LAMC1 (Laminin subunit gamma 1) in Chlorocebus sabaeus

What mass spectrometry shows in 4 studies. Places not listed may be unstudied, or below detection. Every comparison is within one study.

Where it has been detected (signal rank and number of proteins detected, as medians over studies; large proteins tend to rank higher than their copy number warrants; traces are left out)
Vero E6 cells (Chlorocebus sabaeus with Severe acute respiratory syndrome coronavirus 2)  #1100 of 4300 (2 studies, 1100 to 1200)
COS-7 cells  #1900 of 7900 (1 study)
Vero E6 cells  #2400 of 5100 (2 studies, 1700 to 3200)

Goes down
SARS-CoV-2 infection (24 h) vs mock [Vero E6 African green monkey kidney cells]: 1.8-fold (n=3)